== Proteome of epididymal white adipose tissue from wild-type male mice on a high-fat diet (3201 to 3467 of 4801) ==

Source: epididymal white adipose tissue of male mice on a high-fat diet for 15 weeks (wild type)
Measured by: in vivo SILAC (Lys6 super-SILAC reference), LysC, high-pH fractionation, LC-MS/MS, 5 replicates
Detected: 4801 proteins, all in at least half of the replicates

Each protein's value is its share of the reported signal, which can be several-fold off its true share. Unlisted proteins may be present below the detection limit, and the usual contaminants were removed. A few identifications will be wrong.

rank	gene	description	abundance (ppm)	found_in
3201	Wdr77	Methylosome protein WDR77	6.7	5/5
3202	Adprs	ADP-ribosylhydrolase ARH3	6.7	5/5
3203	Galk1	Galactokinase	6.7	5/5
3204	Dock2	Dedicator of cytokinesis protein 2	6.7	5/5
3205	Ylpm1	YLP motif-containing protein 1	6.7	4/5
3206	Vps26c	Vacuolar protein sorting-associated protein 26C	6.7	5/5
3207	Agps	Alkyldihydroxyacetonephosphate synthase, peroxisomal	6.7	4/5
3208	Apob	Apolipoprotein B-100	6.7	5/5
3209	Preb	Guanine nucleotide-exchange factor SEC12	6.7	5/5
3210	Get4	Golgi to ER traffic protein 4 homolog	6.7	4/5
3211	Adpgk	ADP-dependent glucokinase	6.7	4/5
3212	Tm9sf4	Transmembrane 9 superfamily member 4	6.7	5/5
3213	Trappc12	Trafficking protein particle complex subunit 12	6.7	5/5
3214	Pacsin1	Protein kinase C and casein kinase substrate in neurons protein 1	6.7	4/5
3215	Mtfr1l	Mitochondrial fission regulator 1-like	6.7	5/5
3216	Fas	Tumor necrosis factor receptor superfamily member 6	6.7	5/5
3217	Shmt1	Serine hydroxymethyltransferase, cytosolic	6.7	5/5
3218	Htra2	Serine protease HTRA2, mitochondrial	6.6	5/5
3219	Gigyf2	GRB10-interacting GYF protein 2	6.6	4/5
3220	Armc10	Armadillo repeat-containing protein 10	6.6	5/5
3221	Stx5	Syntaxin-5	6.6	5/5
3222	Aldh18a1	Delta-1-pyrroline-5-carboxylate synthase	6.6	5/5
3223	Tgtp1/Tgtp2	T-cell-specific guanine nucleotide triphosphate-binding protein 1	6.6	4/5
3224	Agfg2	Arf-GAP domain and FG repeat-containing protein 2	6.6	5/5
3225	Smpdl3a	Cyclic GMP-AMP phosphodiesterase SMPDL3A	6.6	5/5
3226	Znf592	Zinc finger protein 592	6.6	4/5
3227	Pigk	GPI-anchor transamidase	6.6	5/5
3228	Ythdf2	YTH domain-containing family protein 2	6.6	5/5
3229	Mrps6	Small ribosomal subunit protein bS6m	6.6	5/5
3230	Rbms2	RNA-binding motif, single-stranded-interacting protein 2	6.6	4/5
3231	Ap3s1	AP-3 complex subunit sigma-1	6.6	5/5
3232	Nubpl	Iron-sulfur cluster transfer protein NUBPL	6.6	5/5
3233	Myo1g	Unconventional myosin-Ig	6.6	4/5
3234	Efr3a	Protein EFR3 homolog A	6.5	5/5
3235	Zfr	Zinc finger RNA-binding protein	6.5	4/5
3236	Lrrc40	Leucine-rich repeat-containing protein 40	6.5	5/5
3237	Tmem115	Transmembrane protein 115	6.5	3/5
3238	Galns	N-acetylgalactosamine-6-sulfatase	6.5	5/5
3239	Agt	Angiotensinogen	6.5	3/5
3240	Commd4	COMM domain-containing protein 4	6.5	5/5
3241	Tpsb2	Tryptase beta-2	6.5	5/5
3242	Fyb1	FYN-binding protein 1	6.5	4/5
3243	Pwp1	Periodic tryptophan protein 1 homolog	6.5	3/5
3244	Dtd1	D-aminoacyl-tRNA deacylase 1	6.5	5/5
3245	Cox16	Cytochrome c oxidase assembly protein COX16 homolog, mitochondrial	6.5	5/5
3246	Dctn5	Dynactin subunit 5	6.5	4/5
3247	Mrpl13	Large ribosomal subunit protein uL13m	6.4	5/5
3248	Vcpip1	Deubiquitinating protein VCPIP1	6.4	4/5
3249	Rps6ka5	Ribosomal protein S6 kinase alpha-5	6.4	5/5
3250	Map2k3	Dual specificity mitogen-activated protein kinase kinase 3	6.4	4/5
3251	Pm20d1	N-fatty-acyl-amino acid synthase/hydrolase PM20D1	6.4	5/5
3252	Thoc3	THO complex subunit 3	6.4	4/5
3253	Ppp2cb	Serine/threonine-protein phosphatase 2A catalytic subunit beta isoform	6.4	4/5
3254	Strn4	Striatin-4	6.4	4/5
3255	Mrpl27	Large ribosomal subunit protein bL27m	6.4	5/5
3256	Mark3	MAP/microtubule affinity-regulating kinase 3	6.3	3/5
3257	Mnat1	CDK-activating kinase assembly factor MAT1	6.3	4/5
3258	Specc1	Cytospin-B	6.3	5/5
3259	Rbm28	RNA-binding protein 28	6.3	5/5
3260	Apobec2	C->U-editing enzyme APOBEC-2	6.3	5/5
3261	Cpn2	Carboxypeptidase N subunit 2	6.3	4/5
3262	Gtf2f2	General transcription factor IIF subunit 2	6.3	5/5
3263	Reps1	RalBP1-associated Eps domain-containing protein 1	6.3	5/5
3264	Nt5c3b	7-methylguanosine phosphate-specific 5'-nucleotidase	6.3	4/5
3265	Pacsin3	Protein kinase C and casein kinase II substrate protein 3	6.3	4/5
3266	Polr2d	DNA-directed RNA polymerase II subunit RPB4	6.3	5/5
3267	Rhot2	Mitochondrial Rho GTPase 2	6.3	5/5
3268	Nup54	Nuclear pore complex protein Nup54	6.3	5/5
3269	Spink2	Serine protease inhibitor Kazal-type 2	6.3	5/5
3270	Ifit1	Antiviral innate immune response effector IFIT1	6.3	4/5
3271	Crtap	Cartilage-associated protein	6.3	5/5
3272	Fnbp1l	Formin-binding protein 1-like	6.3	4/5
3273	Dpp9	Dipeptidyl peptidase 9	6.3	5/5
3274	Trappc11	Trafficking protein particle complex subunit 11	6.3	5/5
3275	Klc4	Kinesin light chain 4	6.2	4/5
3276	Sowahc	Ankyrin repeat domain-containing protein SOWAHC	6.2	5/5
3277	Abcc1	Multidrug resistance-associated protein 1	6.2	4/5
3278	Rabgap1	Rab GTPase-activating protein 1	6.2	5/5
3279	Calcoco1	Calcium-binding and coiled-coil domain-containing protein 1	6.2	5/5
3280	Efl1	Elongation factor-like GTPase 1	6.2	5/5
3281	Ppie	Peptidyl-prolyl cis-trans isomerase E	6.2	5/5
3282	Pld4	5'-3' exonuclease PLD4	6.2	4/5
3283	Mpeg1	Macrophage-expressed gene 1 protein	6.1	5/5
3284	Slit3	Slit homolog 3 protein	6.1	4/5
3285	Pip4k2a	Phosphatidylinositol 5-phosphate 4-kinase type-2 alpha	6.1	4/5
3286	Fbp2	Fructose-1,6-bisphosphatase isozyme 2	6.1	5/5
3287	Gar1	H/ACA ribonucleoprotein complex subunit 1	6.1	5/5
3288	Zc3hav1	Zinc finger CCCH-type antiviral protein 1	6.1	5/5
3289	Chd2/Chd1	Chromodomain-helicase-DNA-binding protein 2	6.1	3/5
3290	Snrpe	Small nuclear ribonucleoprotein E	6.1	3/5
3291	Mrpl15	Large ribosomal subunit protein uL15m	6.1	5/5
3292	Ppp1r18	Phostensin	6.1	4/5
3293	Mlycd	Malonyl-CoA decarboxylase, mitochondrial	6.1	5/5
3294	Rp2	Protein XRP2	6.1	5/5
3295	Thumpd3	tRNA (guanine(6)-N(2))-methyltransferase THUMP3	6.1	4/5
3296	Dnajc10	DnaJ homolog subfamily C member 10	6.1	5/5
3297	Srsf4	Serine/arginine-rich splicing factor 4	6.1	5/5
3298	Casp6	Caspase-6	6.1	5/5
3299	Sparcl1	SPARC-like protein 1	6.1	4/5
3300	Rab9a	Ras-related protein Rab-9A	6.1	5/5
3301	Emilin1	EMILIN-1	6.1	4/5
3302	Kif2a	Kinesin-like protein KIF2A	6.1	4/5
3303	Rbpms	RNA-binding protein with multiple splicing	6.1	3/5
3304	Cd5l	CD5 antigen-like	6	4/5
3305	Enpp4	Bis(5'-adenosyl)-triphosphatase enpp4	6	5/5
3306	Gatad2a	Transcriptional repressor p66 alpha	6	5/5
3307	Fcn1	Ficolin-1	6	5/5
3308	Rtf1	RNA polymerase-associated protein RTF1 homolog	6	4/5
3309	Efemp1	EGF-containing fibulin-like extracellular matrix protein 1	6	5/5
3310	Grn	Progranulin	6	4/5
3311	Cnpy4	Protein canopy homolog 4	6	5/5
3312	Trappc13	Trafficking protein particle complex subunit 13	6	5/5
3313	Thnsl2	Threonine synthase-like 2	6	5/5
3314	Adi1	Acireductone dioxygenase	6	5/5
3315	Chtop	Chromatin target of PRMT1 protein	6	4/5
3316	Lnpk	Endoplasmic reticulum junction formation protein lunapark	6	4/5
3317	Obscn	Obscurin	6	5/5
3318	Srgap2	SLIT-ROBO Rho GTPase-activating protein 2	6	5/5
3319	Rwdd1	RWD domain-containing protein 1	5.9	5/5
3320	Lipt1	Lipoyl amidotransferase LIPT1, mitochondrial	5.9	5/5
3321	Caskin2	Caskin-2	5.9	4/5
3322	Utp11	Probable U3 small nucleolar RNA-associated protein 11	5.9	3/5
3323	Bloc1s5	Biogenesis of lysosome-related organelles complex 1 subunit 5	5.9	4/5
3324	Tmf1	TATA element modulatory factor	5.8	5/5
3325	Efnb1	Ephrin-B1	5.8	4/5
3326	Bnip3l	BCL2/adenovirus E1B 19 kDa protein-interacting protein 3-like	5.8	4/5
3327	Prorsd1	Prolyl-tRNA synthetase associated domain-containing protein 1	5.8	5/5
3328	Stambp	STAM-binding protein	5.8	3/5
3329	Synrg	Synergin gamma	5.8	5/5
3330	Hfe	Hereditary hemochromatosis protein homolog	5.8	3/5
3331	Cpn1	Carboxypeptidase N catalytic chain	5.8	5/5
3332	Podn	Podocan	5.8	5/5
3333	Poglut1	Protein O-glucosyltransferase 1	5.8	5/5
3334	Mrps18a	Large ribosomal subunit protein mL66	5.8	5/5
3335	Shpk	Sedoheptulokinase	5.8	5/5
3336	Rbx1	E3 ubiquitin-protein ligase RBX1	5.8	5/5
3337	Gng12	Guanine nucleotide-binding protein G(I)/G(S)/G(O) subunit gamma-12	5.7	5/5
3338	Ghr	Growth hormone receptor	5.7	3/5
3339	Gtpbp1	GTP-binding protein 1	5.7	3/5
3340	Rabl6	Rab-like protein 6	5.7	4/5
3341	Eif2b4	Translation initiation factor eIF2B subunit delta	5.7	4/5
3342	Snrk	SNF-related serine/threonine-protein kinase	5.7	4/5
3343	Lyrm2	LYR motif-containing protein 2	5.7	4/5
3344	Spg7	Mitochondrial inner membrane m-AAA protease component paraplegin	5.7	5/5
3345	Stx8	Syntaxin-8	5.7	5/5
3346	Epb41l3	Band 4.1-like protein 3	5.7	5/5
3347	Nudt16	U8 snoRNA-decapping enzyme	5.7	5/5
3348	Mrps27	Small ribosomal subunit protein mS27	5.7	5/5
3349	Lgals9	Galectin-9	5.7	4/5
3350	Rfk	Riboflavin kinase	5.7	5/5
3351	Nup210	Nuclear pore membrane glycoprotein 210	5.7	4/5
3352	Atp5f1d	ATP synthase F(1) complex subunit delta, mitochondrial	5.7	4/5
3353	Mob1a	MOB kinase activator 1A	5.6	5/5
3354	Pxmp2	Peroxisomal membrane protein 2	5.6	5/5
3355	Atp9a	Probable phospholipid-transporting ATPase IIA	5.6	4/5
3356	Eif2d	Eukaryotic translation initiation factor 2D	5.6	5/5
3357	Iqsec1	IQ motif and SEC7 domain-containing protein 1	5.6	5/5
3358	Tes	Testin	5.6	4/5
3359	Ngly1	Peptide-N(4)-(N-acetyl-beta-glucosaminyl)asparagine amidase	5.6	4/5
3360	Sco1	Protein SCO1 homolog, mitochondrial	5.6	5/5
3361	Cdo1	Cysteine dioxygenase type 1	5.6	5/5
3362	Rnps1	RNA-binding protein with serine-rich domain 1	5.6	5/5
3363	Cul2	Cullin-2	5.6	4/5
3364	Gpc4	Glypican-4	5.6	5/5
3365	Reep5	Receptor expression-enhancing protein 5	5.6	4/5
3366	Bcar3	Breast cancer anti-estrogen resistance protein 3 homolog	5.5	4/5
3367	Smarcb1	SWI/SNF-related matrix-associated actin-dependent regulator of chromatin subfamily B member 1	5.5	5/5
3368	Vps35l	VPS35 endosomal protein-sorting factor-like	5.5	5/5
3369	Cux1	Homeobox protein cut-like 1	5.5	4/5
3370	Rps6kb1	Ribosomal protein S6 kinase beta-1	5.5	4/5
3371	Bloc1s1	Biogenesis of lysosome-related organelles complex 1 subunit 1	5.5	4/5
3372	Thoc7	THO complex subunit 7 homolog	5.5	5/5
3373	Exosc9	Exosome complex component RRP45	5.5	5/5
3374	Larp4b	La-related protein 4B	5.5	4/5
3375	Ncbp2	Nuclear cap-binding protein subunit 2	5.5	4/5
3376	A1bg	Alpha-1B-glycoprotein	5.5	5/5
3377	Fuca1	Tissue alpha-L-fucosidase	5.4	4/5
3378	Mov10	Putative helicase MOV-10	5.4	5/5
3379	Gimap8	GTPase IMAP family member 8	5.4	5/5
3380	Mapt	Microtubule-associated protein tau	5.4	5/5
3381	Habp2	Factor VII-activating protease	5.4	4/5
3382	Rars2	Probable arginine--tRNA ligase, mitochondrial	5.4	5/5
3383	Akap9	A-kinase anchor protein 9	5.4	3/5
3384	Mtnd1	NADH-ubiquinone oxidoreductase chain 1	5.4	5/5
3385	Rhot1	Mitochondrial Rho GTPase 1	5.4	5/5
3386	Ca13	Carbonic anhydrase 13	5.4	5/5
3387	Lyrm7	Complex III assembly factor LYRM7	5.4	4/5
3388	Zc3h4	Zinc finger CCCH domain-containing protein 4	5.4	5/5
3389	Ankrd13a	Ankyrin repeat domain-containing protein 13A	5.4	4/5
3390	Vipas39	Spermatogenesis-defective protein 39 homolog	5.4	4/5
3391	Chm	Rab proteins geranylgeranyltransferase component A 1	5.4	4/5
3392	Commd9	COMM domain-containing protein 9	5.3	4/5
3393	Plbd2	Putative phospholipase B-like 2	5.3	3/5
3394	Luc7l	Putative RNA-binding protein Luc7-like 1	5.3	5/5
3395	Mtrex	Exosome RNA helicase MTR4	5.3	5/5
3396	Stxbp6	Syntaxin-binding protein 6	5.3	4/5
3397	Mbd2	Methyl-CpG-binding domain protein 2	5.3	4/5
3398	Limd2	LIM domain-containing protein 2	5.3	5/5
3399	Pelo	Protein pelota homolog	5.3	4/5
3400	Mrps2	Small ribosomal subunit protein uS2m	5.3	5/5
3401	Psmb4	Proteasome subunit beta type-4	5.3	3/5
3402	Usp19	Ubiquitin carboxyl-terminal hydrolase 19	5.3	4/5
3403	Dpf2	Zinc finger protein ubi-d4	5.3	4/5
3404	Scyl2	SCY1-like protein 2	5.3	4/5
3405	Vps39	Vam6/Vps39-like protein	5.3	4/5
3406	Grsf1	G-rich sequence factor 1	5.3	5/5
3407	Tmod2	Tropomodulin-2	5.2	4/5
3408	Necap1	Adaptin ear-binding coat-associated protein 1	5.2	4/5
3409	Creb1/Atf1	Cyclic AMP-responsive element-binding protein 1	5.2	5/5
3410	Ppp6r3	Serine/threonine-protein phosphatase 6 regulatory subunit 3	5.2	5/5
3411	Zmat2	Zinc finger matrin-type protein 2	5.2	4/5
3412	Rbsn	Rabenosyn-5	5.2	3/5
3413	Fmnl3	Formin-like protein 3	5.2	4/5
3414	Tbc1d5	TBC1 domain family member 5	5.2	5/5
3415	P01878	Ig alpha chain C region	5.2	3/5
3416	Sh3bgrl2	SH3 domain-binding glutamic acid-rich-like protein 2	5.2	4/5
3417	Gnl3	Guanine nucleotide-binding protein-like 3	5.2	5/5
3418	Surf6	Surfeit locus protein 6	5.2	5/5
3419	Trp53i11	Tumor protein p53-inducible protein 11	5.2	5/5
3420	Ncf1	Neutrophil cytosol factor 1	5.1	5/5
3421	Rbmx	RNA-binding motif protein, X chromosome	5.1	5/5
3422	Acsm3	Acyl-coenzyme A synthetase ACSM3, mitochondrial	5.1	5/5
3423	Amy2a5	Pancreatic alpha-amylase 2a5	5.1	5/5
3424	Il1rn	Interleukin-1 receptor antagonist protein	5.1	5/5
3425	Cmtr1	Cap-specific mRNA (nucleoside-2'-O-)-methyltransferase 1	5.1	5/5
3426	Gclc	Glutamate--cysteine ligase catalytic subunit	5.1	5/5
3427	Brd4	Bromodomain-containing protein 4	5.1	4/5
3428	Mcm6	DNA replication licensing factor MCM6	5.1	5/5
3429	Tnni1	Troponin I, slow skeletal muscle	5.1	5/5
3430	Aqp7	Aquaporin-7	5.1	5/5
3431	Herc4	Probable E3 ubiquitin-protein ligase HERC4	5.1	3/5
3432	Ube2z	Ubiquitin-conjugating enzyme E2 Z	5.1	4/5
3433	Dda1	DET1- and DDB1-associated protein 1	5.1	3/5
3434	Mrpl22	Large ribosomal subunit protein uL22m	5	5/5
3435	Sec24a	Protein transport protein Sec24A	5	5/5
3436	Spryd4	SPRY domain-containing protein 4	5	5/5
3437	Aup1	Lipid droplet-regulating VLDL assembly factor AUP1	5	4/5
3438	Cbfb	Core-binding factor subunit beta	5	5/5
3439	Mrpl37	Large ribosomal subunit protein mL37	5	5/5
3440	Gpam	Glycerol-3-phosphate acyltransferase 1, mitochondrial	5	5/5
3441	Q9CRC3	UPF0235 protein C15orf40 homolog	5	5/5
3442	Shoc2	Leucine-rich repeat protein SHOC-2	5	5/5
3443	Ndufaf4	NADH dehydrogenase [ubiquinone] 1 alpha subcomplex assembly factor 4	5	5/5
3444	Tollip	Toll-interacting protein	5	3/5
3445	Smyd1	Histone-lysine N-methyltransferase Smyd1	5	5/5
3446	Rbbp6	E3 ubiquitin-protein ligase RBBP6	5	4/5
3447	Crp	C-reactive protein	5	4/5
3448	Nmt2	Glycylpeptide N-tetradecanoyltransferase 2	5	5/5
3449	Babam1	BRISC and BRCA1-A complex member 1	5	3/5
3450	Crym	Ketimine reductase mu-crystallin	4.9	4/5
3451	Gne	Bifunctional UDP-N-acetylglucosamine 2-epimerase/N-acetylmannosamine kinase	4.9	5/5
3452	Rac2	Ras-related C3 botulinum toxin substrate 2	4.9	5/5
3453	Tom1l1	TOM1-like protein 1	4.9	5/5
3454	Cnrip1	CB1 cannabinoid receptor-interacting protein 1	4.9	4/5
3455	Leo1	RNA polymerase-associated protein LEO1	4.9	4/5
3456	Dennd10	DENN domain-containing protein 10	4.9	5/5
3457	Pbrm1	Protein polybromo-1	4.9	4/5
3458	Hvcn1	Voltage-gated hydrogen channel 1	4.9	4/5
3459	Tfeb	Transcription factor EB	4.9	3/5
3460	Dera	Deoxyribose-phosphate aldolase	4.9	4/5
3461	Prpsap1	Phosphoribosyl pyrophosphate synthase-associated protein 1	4.8	5/5
3462	Lancl1	Glutathione S-transferase LANCL1	4.8	5/5
3463	Trim72	Tripartite motif-containing protein 72	4.8	4/5
3464	Pdpk1	3-phosphoinositide-dependent protein kinase 1	4.8	5/5
3465	Pank4	4'-phosphopantetheine phosphatase	4.8	5/5
3466	Xrn2	5'-3' exoribonuclease 2	4.8	4/5
3467	Rcsd1	CapZ-interacting protein	4.8	5/5